Title: chromosome 12 open reading frame 10 (C12orf10), Sus scrofa [ENSSSCP00000000282]

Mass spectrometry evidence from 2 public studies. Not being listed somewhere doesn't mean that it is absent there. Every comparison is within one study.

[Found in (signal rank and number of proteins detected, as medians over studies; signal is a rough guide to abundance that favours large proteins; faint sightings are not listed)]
- right ventricle	no. 2500 of 5000 (1 study)
- peripheral blood mononuclear cells	no. 2000 of 2800 (1 study)
- left ventricle	no. 2700 of 5000 (1 study)
- left atrium	no. 3000 of 5200 (1 study)
- right atrium	no. 3000 of 5200 (1 study)